**NCU04007 – Nuclear pore complex subunit Nup133, Neurospora crassa**

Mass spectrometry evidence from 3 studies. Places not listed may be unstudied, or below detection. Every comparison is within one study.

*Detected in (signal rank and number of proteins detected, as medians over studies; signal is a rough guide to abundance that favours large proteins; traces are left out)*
mycelium	rank 1600 of 3600 (1 study)
cultured cells	rank 1500 of 3200 (2 studies, 1400 to 1700)
conidia	rank 1700 of 3600 (1 study)